Title: Bacillus subtilis Uncharacterized protein YdfG (ydfG)

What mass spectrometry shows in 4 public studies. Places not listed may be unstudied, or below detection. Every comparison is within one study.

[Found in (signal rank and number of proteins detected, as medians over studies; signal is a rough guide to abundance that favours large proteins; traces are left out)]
• cultured cells  rank 980 of 1900 (2 studies, 850 to 1100)
• pellicle biofilm  rank 1400 of 2500 (1 study)

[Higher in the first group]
• Bacillus subtilis PY79 wild-type cells | 3% ethanol (60 min) vs untreated | 1.5x (n=3)
• Bacillus subtilis PY79 cells with clean deletion of rsbRA-rsbS and all other stressosome components | 3% ethanol (60 min) vs untreated, in stressosome deletion strain | 1.5x (n=3)
• pellicle biofilm of Bacillus subtilis NCIB 3610 | 20 h vs 8 h of biofilm growth | 2.2x (n=3)
• pellicle biofilm of Bacillus subtilis NCIB 3610 | 32 h vs 8 h of biofilm growth | 1.8x (n=3)

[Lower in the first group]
• Bacillus subtilis cultures grown in LB medium at 37 °C | 60 min at 54 °C vs before heat shock, ymcA deletion | 2x (n=3)